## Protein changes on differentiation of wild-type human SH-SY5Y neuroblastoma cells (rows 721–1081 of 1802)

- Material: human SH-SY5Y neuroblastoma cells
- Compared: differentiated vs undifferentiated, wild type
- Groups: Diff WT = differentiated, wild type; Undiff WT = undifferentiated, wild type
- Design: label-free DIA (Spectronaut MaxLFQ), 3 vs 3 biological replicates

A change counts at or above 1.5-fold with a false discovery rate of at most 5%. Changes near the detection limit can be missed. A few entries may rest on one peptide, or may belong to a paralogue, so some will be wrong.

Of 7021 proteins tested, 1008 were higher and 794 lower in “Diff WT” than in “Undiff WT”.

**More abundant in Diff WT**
Gene name,Description,Factor,Consistent replicates
CHKA,Choline kinase alpha,2.6-fold,3/3
MEIS1,Homeobox protein Meis1,2.6-fold,3/3
MEMO1,Protein MEMO1,2.6-fold,3/3
PITPNC1,Cytoplasmic phosphatidylinositol transfer protein 1,2.6-fold,3/3
CRADD,Death domain-containing protein CRADD,2.6-fold,3/3
CCDC92,Coiled-coil domain-containing protein 92,2.6-fold,3/3
MAN2B1,Lysosomal alpha-mannosidase,2.6-fold,3/3
BAK1,Bcl-2 homologous antagonist/killer,2.6-fold,3/3
RFTN1,Raftlin,2.6-fold,3/3
NUDT2,Bis(5'-nucleosyl)-tetraphosphatase [asymmetrical],2.6-fold,3/3
SLC44A2,Choline transporter-like protein 2,2.6-fold,3/3
NME3,Nucleoside diphosphate kinase 3,2.6-fold,3/3
H1-6,Histone H1t,2.5-fold,3/3
ARL10,ADP-ribosylation factor-like protein 10,2.5-fold,3/3
ANKRD50,Ankyrin repeat domain-containing protein 50,2.5-fold,3/3
SYNGR3,Synaptogyrin-3,2.5-fold,3/3
CELSR3,Cadherin EGF LAG seven-pass G-type receptor 3,2.5-fold,3/3
FTH1,Ferritin heavy chain,2.5-fold,3/3
GPC1,Glypican-1,2.5-fold,3/3
ARSB,Arylsulfatase B,2.5-fold,3/3
GUK1,Guanylate kinase,2.5-fold,3/3
RTN1,Reticulon-1,2.5-fold,3/3
GPRIN1,G protein-regulated inducer of neurite outgrowth 1,2.5-fold,3/3
ALDH3B2,Aldehyde dehydrogenase family 3 member B2,2.5-fold,2/2
TPPP3,Tubulin polymerization-promoting protein family member 3,2.5-fold,3/3
CNNM2,Metal transporter CNNM2,2.5-fold,3/3
GM2A,Ganglioside GM2 activator,2.5-fold,3/3
PBX1,Pre-B-cell leukemia transcription factor 1,2.5-fold,3/3
LPCAT3,Lysophospholipid acyltransferase 5,2.5-fold,3/3
ZFAND1,AN1-type zinc finger protein 1,2.5-fold,3/3
RASSF2,Ras association domain-containing protein 2,2.5-fold,3/3
ASB6,Ankyrin repeat and SOCS box protein 6,2.5-fold,3/3
SEMA4C,Semaphorin-4C,2.5-fold,3/3
MCL1,Induced myeloid leukemia cell differentiation protein Mcl-1,2.5-fold,3/3
SLC12A9,Solute carrier family 12 member 9,2.4-fold,3/3
TRAPPC6A,Trafficking protein particle complex subunit 6A,2.4-fold,3/3
AGTPBP1,Cytosolic carboxypeptidase 1,2.4-fold,3/3
DYRK1A,Dual specificity tyrosine-phosphorylation-regulated kinase 1A,2.4-fold,3/3
EML1,Echinoderm microtubule-associated protein-like 1,2.4-fold,3/3
NAA38,"N-alpha-acetyltransferase 38, NatC auxiliary subunit",2.4-fold,3/3
ZFTRAF1,Zinc finger TRAF-type-containing protein 1,2.4-fold,3/3
LPGAT1,Acyl-CoA:lysophosphatidylglycerol acyltransferase 1,2.4-fold,3/3
HABP4,Intracellular hyaluronan-binding protein 4,2.4-fold,3/3
FIBP,Acidic fibroblast growth factor intracellular-binding protein,2.4-fold,3/3
ATP1A3,Sodium/potassium-transporting ATPase subunit alpha-3,2.4-fold,3/3
RNASET2,Ribonuclease T2,2.4-fold,3/3
MAP3K4,Mitogen-activated protein kinase kinase kinase 4,2.4-fold,3/3
KIF5C,Kinesin heavy chain isoform 5C,2.4-fold,3/3
ATP8A1,Phospholipid-transporting ATPase IA,2.4-fold,3/3
FNBP1,Formin-binding protein 1,2.4-fold,3/3
TMSB10,Thymosin beta-10,2.4-fold,3/3
ARG2,"Arginase-2, mitochondrial",2.4-fold,3/3
ULK3,Serine/threonine-protein kinase ULK3,2.4-fold,3/3
PIAS4,E3 SUMO-protein ligase PIAS4,2.4-fold,3/3
CAMSAP3,Calmodulin-regulated spectrin-associated protein 3,2.4-fold,3/3
H2BC26,Histone H2B type 3-B,2.4-fold,3/3
MYO5A,Unconventional myosin-Va,2.4-fold,3/3
KIFAP3,Kinesin-associated protein 3,2.4-fold,3/3
VPS11,Vacuolar protein sorting-associated protein 11 homolog,2.4-fold,3/3
RBPMS,RNA-binding protein with multiple splicing,2.4-fold,3/3
DYNLL2,"Dynein light chain 2, cytoplasmic",2.4-fold,3/3
CD200,OX-2 membrane glycoprotein,2.4-fold,3/3
UQCRH,"Cytochrome b-c1 complex subunit 6, mitochondrial",2.4-fold,3/3
MECP2,Methyl-CpG-binding protein 2,2.4-fold,3/3
ADD3,Gamma-adducin,2.4-fold,3/3
TMEM94,Transmembrane protein 94,2.4-fold,3/3
PBX3,Pre-B-cell leukemia transcription factor 3,2.4-fold,3/3
DHCR7,7-dehydrocholesterol reductase,2.3-fold,3/3
HDAC6,Protein deacetylase HDAC6,2.3-fold,3/3
CACNB3,Voltage-dependent L-type calcium channel subunit beta-3,2.3-fold,3/3
SMG6,Telomerase-binding protein EST1A,2.3-fold,3/3
SLC35F6,Solute carrier family 35 member F6,2.3-fold,3/3
TOR3A,Torsin-3A,2.3-fold,3/3
MADD,MAP kinase-activating death domain protein,2.3-fold,3/3
HP1BP3,Heterochromatin protein 1-binding protein 3,2.3-fold,3/3
NIPSNAP3A,Protein NipSnap homolog 3A,2.3-fold,3/3
SPNS1,Protein spinster homolog 1,2.3-fold,3/3
KIF26A,Kinesin-like protein KIF26A,2.3-fold,3/3
POMGNT2,"Protein O-linked-mannose beta-1,4-N-acetylglucosaminyltransferase 2",2.3-fold,3/3
ZDHHC5,Palmitoyltransferase ZDHHC5,2.3-fold,3/3
GDAP1,Ganglioside-induced differentiation-associated protein 1,2.3-fold,3/3
PCOLCE,Procollagen C-endopeptidase enhancer 1,2.3-fold,3/3
ARMCX2,Armadillo repeat-containing X-linked protein 2,2.3-fold,3/3
C2CD5,C2 domain-containing protein 5,2.3-fold,3/3
ABRACL,Costars family protein ABRACL,2.3-fold,3/3
TRIM46,Tripartite motif-containing protein 46,2.3-fold,3/3
ACADS,"Short-chain specific acyl-CoA dehydrogenase, mitochondrial",2.3-fold,3/3
ARL14EP,ARL14 effector protein,2.3-fold,3/3
IGFBPL1,Insulin-like growth factor-binding protein-like 1,2.3-fold,3/3
TMOD2,Tropomodulin-2,2.3-fold,3/3
TOM1,Target of Myb1 membrane trafficking protein,2.3-fold,3/3
HACD2,Very-long-chain (3R)-3-hydroxyacyl-CoA dehydratase 2,2.2-fold,3/3
MAD2L2,Mitotic spindle assembly checkpoint protein MAD2B,2.2-fold,3/3
ATP2B4,Plasma membrane calcium-transporting ATPase 4,2.2-fold,3/3
FTL,Ferritin light chain,2.2-fold,3/3
LHPP,Phospholysine phosphohistidine inorganic pyrophosphate phosphatase,2.2-fold,3/3
PHC3,Polyhomeotic-like protein 3,2.2-fold,3/3
IGFBP2,Insulin-like growth factor-binding protein 2,2.2-fold,3/3
SENP1,Sentrin-specific protease 1,2.2-fold,3/3
TSC22D1,TSC22 domain family protein 1,2.2-fold,3/3
SNX11,Sorting nexin-11,2.2-fold,3/3
SGPL1,Sphingosine-1-phosphate lyase 1,2.2-fold,3/3
MANBA,Beta-mannosidase,2.2-fold,3/3
TMOD1,Tropomodulin-1,2.2-fold,3/3
PPP3CC,Serine/threonine-protein phosphatase 2B catalytic subunit gamma isoform,2.2-fold,3/3
ALG9,"Alpha-1,2-mannosyltransferase ALG9",2.2-fold,3/3
RAP2C,Ras-related protein Rap-2c,2.2-fold,3/3
NOVA1,RNA-binding protein Nova-1,2.2-fold,3/3
TUBA4A,Tubulin alpha-4A chain,2.2-fold,3/3
SELENOM,Selenoprotein M,2.2-fold,3/3
ROR1,Inactive tyrosine-protein kinase transmembrane receptor ROR1,2.2-fold,3/3
NQO2,Ribosyldihydronicotinamide dehydrogenase [quinone],2.2-fold,3/3
DENND2B,DENN domain-containing protein 2B,2.2-fold,3/3
KBTBD11,Kelch repeat and BTB domain-containing protein 11,2.2-fold,3/3
NCOA7,Nuclear receptor coactivator 7,2.2-fold,3/3
ARL8B,ADP-ribosylation factor-like protein 8B,2.2-fold,3/3
SLC25A20,Mitochondrial carnitine/acylcarnitine carrier protein,2.2-fold,3/3
SLC9A6,Sodium/hydrogen exchanger 6,2.2-fold,3/3
PEA15,Astrocytic phosphoprotein PEA-15,2.2-fold,3/3
TMUB1,Transmembrane and ubiquitin-like domain-containing protein 1,2.2-fold,3/3
SCAMP4,Secretory carrier-associated membrane protein 4,2.2-fold,3/3
BCAP29,B-cell receptor-associated protein 29,2.2-fold,3/3
AKT3,RAC-gamma serine/threonine-protein kinase,2.2-fold,3/3
NPC2,NPC intracellular cholesterol transporter 2,2.2-fold,3/3
MTO1,"5-taurinomethyluridine-[tRNA] synthase subunit MTO1, mitochondrial",2.2-fold,3/3
CHRNA3,Neuronal acetylcholine receptor subunit alpha-3,2.2-fold,3/3
PHLDA1,Pleckstrin homology-like domain family A member 1,2.2-fold,3/3
DFFB,DNA fragmentation factor subunit beta,2.2-fold,3/3
TRIM16,Tripartite motif-containing protein 16,2.2-fold,3/3
ALDH5A1,"Succinate-semialdehyde dehydrogenase, mitochondrial",2.2-fold,3/3
EFNB3,Ephrin-B3,2.2-fold,3/3
EFNB2,Ephrin-B2,2.2-fold,3/3
TMEM35A,Novel acetylcholine receptor chaperone,2.2-fold,3/3
RASA2,Ras GTPase-activating protein 2,2.2-fold,3/3
TOR2A,Torsin-2A,2.2-fold,3/3
MT-ATP8,ATP synthase F(0) complex subunit 8,2.2-fold,3/3
TXNDC15,Thioredoxin domain-containing protein 15,2.1-fold,3/3
RAP2A,Ras-related protein Rap-2a,2.1-fold,3/3
APP,Amyloid-beta precursor protein,2.1-fold,3/3
ASAH1,Acid ceramidase,2.1-fold,3/3
NCSTN,Nicastrin,2.1-fold,3/3
ELAVL2,ELAV-like protein 2,2.1-fold,3/3
IFT52,Intraflagellar transport protein 52 homolog,2.1-fold,3/3
ITGA6,Integrin alpha-6,2.1-fold,3/3
TCEAL3,Transcription elongation factor A protein-like 3,2.1-fold,3/3
TAF9B,Transcription initiation factor TFIID subunit 9B,2.1-fold,3/3
BRPF1,Peregrin,2.1-fold,3/3
PCMTD2,Protein-L-isoaspartate O-methyltransferase domain-containing protein 2,2.1-fold,3/3
DPYSL5,Dihydropyrimidinase-related protein 5,2.1-fold,3/3
STON1,Stonin-1,2.1-fold,3/3
REEP3,Receptor expression-enhancing protein 3,2.1-fold,3/3
MTHFS,5-formyltetrahydrofolate cyclo-ligase,2.1-fold,3/3
GNAO1,Guanine nucleotide-binding protein G(o) subunit alpha,2.1-fold,3/3
RNF170,E3 ubiquitin-protein ligase RNF170,2.1-fold,3/3
ACSS2,"Acetyl-coenzyme A synthetase, cytoplasmic",2.1-fold,3/3
AGA,N(4)-(beta-N-acetylglucosaminyl)-L-asparaginase,2.1-fold,3/3
TRAF6,TNF receptor-associated factor 6,2.1-fold,3/3
NAXD,ATP-dependent (S)-NAD(P)H-hydrate dehydratase,2.1-fold,3/3
ABCA3,Phospholipid-transporting ATPase ABCA3,2.1-fold,3/3
SIN3B,Paired amphipathic helix protein Sin3b,2.1-fold,3/3
AGPAT1,1-acyl-sn-glycerol-3-phosphate acyltransferase alpha,2.1-fold,3/3
NOL4L,Nucleolar protein 4-like,2.1-fold,3/3
KIAA1549,UPF0606 protein KIAA1549,2.1-fold,3/3
BAG1,BAG family molecular chaperone regulator 1,2.1-fold,3/3
EIF2AK4,eIF-2-alpha kinase GCN2,2.1-fold,3/3
CLCN7,H(+)/Cl(-) exchange transporter 7,2.1-fold,3/3
PBLD,Phenazine biosynthesis-like domain-containing protein,2.1-fold,3/3
PNMA1,Paraneoplastic antigen Ma1,2.1-fold,3/3
KIF3A,Kinesin-like protein KIF3A,2.1-fold,3/3
PTRH1,Peptidyl-tRNA hydrolase,2.1-fold,3/3
STXBP1,Syntaxin-binding protein 1,2.1-fold,3/3
FARP2,"FERM, ARHGEF and pleckstrin domain-containing protein 2",2.1-fold,3/3
MICALL1,MICAL-like protein 1,2.1-fold,3/3
TECPR2,Tectonin beta-propeller repeat-containing protein 2,2.1-fold,3/3
H1-10,Histone H1.10,2.1-fold,3/3
HERC1,Probable E3 ubiquitin-protein ligase HERC1,2.1-fold,3/3
COX7A2L,"Cytochrome c oxidase subunit 7A2-like, mitochondrial",2.1-fold,3/3
TAGLN3,Transgelin-3,2.1-fold,3/3
RTL8C,Retrotransposon Gag-like protein 8C,2.1-fold,3/3
NCALD,Neurocalcin-delta,2.1-fold,3/3
BNIP3L,BCL2/adenovirus E1B 19 kDa protein-interacting protein 3-like,2.1-fold,3/3

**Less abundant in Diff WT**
Gene,Name,Factor,Consistent replicates
NOC4L,Nucleolar complex protein 4 homolog,2-fold,3/3
VCL,Vinculin,2-fold,3/3
HEATR5A,HEAT repeat-containing protein 5A,2-fold,3/3
KRI1,Protein KRI1 homolog,2-fold,3/3
ARHGEF25,Rho guanine nucleotide exchange factor 25,2-fold,3/3
NOL11,Nucleolar protein 11,2-fold,3/3
NCAPH,Condensin complex subunit 2,2-fold,3/3
NCAPD2,Condensin complex subunit 1,2-fold,3/3
GPX8,Probable glutathione peroxidase 8,2-fold,3/3
FANCD2,Fanconi anemia group D2 protein,2-fold,3/3
SAAL1,Protein SAAL1,2-fold,3/3
SLC3A2,Amino acid transporter heavy chain SLC3A2,2-fold,3/3
WDR3,WD repeat-containing protein 3,2-fold,3/3
TRMT11,tRNA (guanine(10)-N(2))-methyltransferase TRMT11,2-fold,3/3
CCDC134,Coiled-coil domain-containing protein 134,2-fold,3/3
AIF1L,Allograft inflammatory factor 1-like,2-fold,3/3
PDCD11,Protein RRP5 homolog,2-fold,3/3
ZC3HAV1L,Zinc finger CCCH-type antiviral protein 1-like,2-fold,3/3
COPS7A,COP9 signalosome complex subunit 7a,2-fold,3/3
KYAT3,Kynurenine--oxoglutarate transaminase 3,2-fold,3/3
TMEM50B,Transmembrane protein 50B,2-fold,3/3
CD9,CD9 antigen,2-fold,3/3
PA2G4,Proliferation-associated protein 2G4,2-fold,3/3
CCDC51,Mitochondrial potassium channel,2-fold,3/3
PDLIM4,PDZ and LIM domain protein 4,2-fold,3/3
GRPEL1,"GrpE protein homolog 1, mitochondrial",2-fold,3/3
CTH,Cystathionine gamma-lyase,2-fold,3/3
AURKB,Aurora kinase B,2-fold,3/3
GALM,Galactose mutarotase,1.9-fold,3/3
TBL1XR1,F-box-like/WD repeat-containing protein TBL1XR1,1.9-fold,3/3
GMNN,Geminin,1.9-fold,3/3
AGL,Glycogen debranching enzyme,1.9-fold,3/3
PRPS2,Ribose-phosphate pyrophosphokinase 2,1.9-fold,3/3
TFAP2B,Transcription factor AP-2-beta,1.9-fold,3/3
RIOK1,Serine/threonine-protein kinase RIO1,1.9-fold,3/3
RBMS3,"RNA-binding motif, single-stranded-interacting protein 3",1.9-fold,3/3
HEATR1,HEAT repeat-containing protein 1,1.9-fold,3/3
ITPR1,"Inositol 1,4,5-trisphosphate-gated calcium channel ITPR1",1.9-fold,3/3
YARS1,"Tyrosine--tRNA ligase, cytoplasmic",1.9-fold,3/3
SEC24D,Protein transport protein Sec24D,1.9-fold,3/3
EML3,Echinoderm microtubule-associated protein-like 3,1.9-fold,3/3
MRRF,"Ribosome-recycling factor, mitochondrial",1.9-fold,3/3
IQGAP2,Ras GTPase-activating-like protein IQGAP2,1.9-fold,3/3
PEPD,Xaa-Pro dipeptidase,1.9-fold,3/3
FAR1,Fatty acyl-CoA reductase 1,1.9-fold,3/3
RRP7A,Ribosomal RNA-processing protein 7 homolog A,1.9-fold,3/3
HPCAL1,Hippocalcin-like protein 1,1.9-fold,3/3
ADGRL2,Adhesion G protein-coupled receptor L2,1.9-fold,3/3
NAP1L5,Nucleosome assembly protein 1-like 5,1.9-fold,3/3
POP1,Ribonucleases P/MRP protein subunit POP1,1.9-fold,3/3
RCOR2,REST corepressor 2,1.9-fold,3/3
IPO7,Importin-7,1.9-fold,3/3
LACTB2,Endoribonuclease LACTB2,1.9-fold,3/3
CACYBP,Calcyclin-binding protein,1.9-fold,3/3
VARS1,Valine--tRNA ligase,1.9-fold,3/3
PHYHIPL,Phytanoyl-CoA hydroxylase-interacting protein-like,1.9-fold,3/3
LRRC41,Leucine-rich repeat-containing protein 41,1.9-fold,3/3
NGDN,Neuroguidin,1.9-fold,3/3
UBE2T,Ubiquitin-conjugating enzyme E2 T,1.9-fold,3/3
PELO,Protein pelota homolog,1.9-fold,3/3
ERO1A,ERO1-like protein alpha,1.9-fold,3/3
UTP3,Something about silencing protein 10,1.9-fold,3/3
GNL3,Guanine nucleotide-binding protein-like 3,1.9-fold,3/3
HACL1,2-hydroxyacyl-CoA lyase 1,1.9-fold,3/3
DDX49,Probable ATP-dependent RNA helicase DDX49,1.9-fold,3/3
BSG,Basigin,1.9-fold,3/3
NFIC,Nuclear factor 1 C-type,1.9-fold,3/3
RLF,Zinc finger protein Rlf,1.9-fold,3/3
CDC40,Pre-mRNA-processing factor 17,1.9-fold,3/3
AARS1,"Alanine--tRNA ligase, cytoplasmic",1.9-fold,3/3
ASXL2,Putative Polycomb group protein ASXL2,1.9-fold,3/3
MYBBP1A,Myb-binding protein 1A,1.9-fold,3/3
CRYZ,Quinone oxidoreductase,1.9-fold,3/3
PGAM1,Phosphoglycerate mutase 1,1.9-fold,3/3
FASN,Fatty acid synthase,1.9-fold,3/3
TRIP13,Pachytene checkpoint protein 2 homolog,1.9-fold,3/3
RPRD1A,Regulation of nuclear pre-mRNA domain-containing protein 1A,1.9-fold,3/3
PPIF,"Peptidyl-prolyl cis-trans isomerase F, mitochondrial",1.9-fold,3/3
MTHFD1L,"Monofunctional C1-tetrahydrofolate synthase, mitochondrial",1.9-fold,3/3
HSPA4L,Heat shock 70 kDa protein 4L,1.9-fold,3/3
GFM1,"Elongation factor G, mitochondrial",1.9-fold,3/3
NOL6,Nucleolar protein 6,1.9-fold,3/3
CENPF,Centromere protein F,1.9-fold,3/3
SLC27A6,Long-chain fatty acid transport protein 6,1.9-fold,2/2
PTGFRN,Prostaglandin F2 receptor negative regulator,1.9-fold,3/3
RAB9A,Ras-related protein Rab-9A,1.9-fold,3/3
SYNGR2,Synaptogyrin-2,1.9-fold,3/3
NCAPG,Condensin complex subunit 3,1.9-fold,3/3
LYRM7,Complex III assembly factor LYRM7,1.9-fold,3/3
MGME1,Mitochondrial genome maintenance exonuclease 1,1.9-fold,3/3
NOSIP,Nitric oxide synthase-interacting protein,1.9-fold,3/3
FKBP4,Peptidyl-prolyl cis-trans isomerase FKBP4,1.9-fold,3/3
BMS1,Ribosome biogenesis protein BMS1 homolog,1.9-fold,3/3
HLA-A,"HLA class I histocompatibility antigen, A alpha chain",1.9-fold,3/3
FHL1,Four and a half LIM domains protein 1,1.9-fold,3/3
RAD51AP1,RAD51-associated protein 1,1.9-fold,2/2
SPART,Spartin,1.9-fold,3/3
SYAP1,Synapse-associated protein 1,1.9-fold,3/3
UBR2,E3 ubiquitin-protein ligase UBR2,1.9-fold,3/3
LTA4H,Leukotriene A-4 hydrolase,1.8-fold,3/3
NOC2L,Nucleolar complex protein 2 homolog,1.8-fold,3/3
NLN,"Neurolysin, mitochondrial",1.8-fold,3/3
EIF5B,Eukaryotic translation initiation factor 5B,1.8-fold,3/3
NAA25,"N-alpha-acetyltransferase 25, NatB auxiliary subunit",1.8-fold,3/3
COASY,Bifunctional coenzyme A synthase,1.8-fold,3/3
LTN1,E3 ubiquitin-protein ligase listerin,1.8-fold,3/3
WDHD1,WD repeat and HMG-box DNA-binding protein 1,1.8-fold,3/3
DCAF13,DDB1- and CUL4-associated factor 13,1.8-fold,3/3
CRYM,Ketimine reductase mu-crystallin,1.8-fold,3/3
KNTC1,Kinetochore-associated protein 1,1.8-fold,3/3
SALL2,Sal-like protein 2,1.8-fold,3/3
XPR1,Solute carrier family 53 member 1,1.8-fold,3/3
RPF1,Ribosome production factor 1,1.8-fold,3/3
EIF2S3,Eukaryotic translation initiation factor 2 subunit 3,1.8-fold,3/3
TK1,"Thymidine kinase, cytosolic",1.8-fold,3/3
TTC27,Tetratricopeptide repeat protein 27,1.8-fold,3/3
LIN28B,Protein lin-28 homolog B,1.8-fold,3/3
RRP15,RRP15-like protein,1.8-fold,3/3
TPP2,Tripeptidyl-peptidase 2,1.8-fold,3/3
WDR74,WD repeat-containing protein 74,1.8-fold,3/3
CUEDC2,CUE domain-containing protein 2,1.8-fold,3/3
NUDCD1,NudC domain-containing protein 1,1.8-fold,3/3
UTP18,U3 small nucleolar RNA-associated protein 18 homolog,1.8-fold,3/3
AARSD1,Alanyl-tRNA editing protein Aarsd1,1.8-fold,3/3
C8orf33,UPF0488 protein C8orf33,1.8-fold,3/3
GATA4,Transcription factor GATA-4,1.8-fold,3/3
COIL,Coilin,1.8-fold,3/3
CCNB1,G2/mitotic-specific cyclin-B1,1.8-fold,3/3
DDX52,Probable ATP-dependent RNA helicase DDX52,1.8-fold,3/3
MRTO4,mRNA turnover protein 4 homolog,1.8-fold,3/3
ARHGEF1,Rho guanine nucleotide exchange factor 1,1.8-fold,3/3
DDX24,ATP-dependent RNA helicase DDX24,1.8-fold,3/3
CMC1,COX assembly mitochondrial protein homolog,1.8-fold,3/3
MRPL12,Large ribosomal subunit protein bL12m,1.8-fold,3/3
PNO1,RNA-binding protein PNO1,1.8-fold,3/3
CAST,Calpastatin,1.8-fold,3/3
DNAJC7,DnaJ homolog subfamily C member 7,1.8-fold,3/3
CDYL,Chromodomain Y-like protein,1.8-fold,3/3
TSR1,Pre-rRNA-processing protein TSR1 homolog,1.8-fold,3/3
SRFBP1,Serum response factor-binding protein 1,1.8-fold,3/3
SUGT1,Protein SGT1 homolog,1.8-fold,3/3
MCAM,Cell surface glycoprotein MUC18,1.8-fold,3/3
ALDH18A1,Delta-1-pyrroline-5-carboxylate synthase,1.8-fold,3/3
COX17,Cytochrome c oxidase copper chaperone,1.8-fold,3/3
DDX47,Probable ATP-dependent RNA helicase DDX47,1.8-fold,3/3
CNTN1,Contactin-1,1.8-fold,3/3
MAD2L1,Mitotic spindle assembly checkpoint protein MAD2A,1.8-fold,3/3
ABCE1,ATP-binding cassette sub-family E member 1,1.8-fold,3/3
GEMIN6,Gem-associated protein 6,1.8-fold,3/3
REPIN1,DNA-binding protein REPIN1,1.8-fold,3/3
IGF1R,Insulin-like growth factor 1 receptor,1.8-fold,3/3
KDM2A,Lysine-specific demethylase 2A,1.8-fold,3/3
EEF1D,Elongation factor 1-delta,1.8-fold,3/3
NOP16,Nucleolar protein 16,1.8-fold,3/3
PHKG2,"Phosphorylase b kinase gamma catalytic chain, liver/testis isoform",1.8-fold,3/3
EIF3I,Eukaryotic translation initiation factor 3 subunit I,1.8-fold,3/3
AFG2A,ATPase family gene 2 protein homolog A,1.8-fold,3/3
AATF,Protein AATF,1.8-fold,3/3
BOP1,Ribosome biogenesis protein BOP1,1.8-fold,3/3
GRSF1,G-rich sequence factor 1,1.8-fold,3/3
CENPQ,Centromere protein Q,1.8-fold,3/3
ME1,NADP-dependent malic enzyme,1.8-fold,3/3
TANC1,Protein TANC1,1.8-fold,3/3
EPRS1,Bifunctional glutamate/proline--tRNA ligase,1.8-fold,3/3
OAT,"Ornithine aminotransferase, mitochondrial",1.8-fold,3/3
S100A11,Protein S100-A11,1.8-fold,3/3
CEBPZ,CCAAT/enhancer-binding protein zeta,1.8-fold,3/3
RB1,Retinoblastoma-associated protein,1.8-fold,3/3
YRDC,Threonylcarbamoyl-AMP synthase,1.8-fold,3/3
EIF3M,Eukaryotic translation initiation factor 3 subunit M,1.8-fold,3/3
TBC1D4,TBC1 domain family member 4,1.8-fold,3/3
RRP9,U3 small nucleolar RNA-interacting protein 2,1.8-fold,3/3
RANBP1,Ran-specific GTPase-activating protein,1.8-fold,3/3
GIPC1,PDZ domain-containing protein GIPC1,1.8-fold,3/3
DNTTIP2,Deoxynucleotidyltransferase terminal-interacting protein 2,1.8-fold,3/3
AMPD2,AMP deaminase 2,1.8-fold,3/3
FHL3,Four and a half LIM domains protein 3,1.7-fold,3/3
TARS1,"Threonine--tRNA ligase 1, cytoplasmic",1.7-fold,3/3
C1QBP,"Complement component 1 Q subcomponent-binding protein, mitochondrial",1.7-fold,3/3
SLX9,Ribosome biogenesis protein SLX9 homolog,1.7-fold,3/3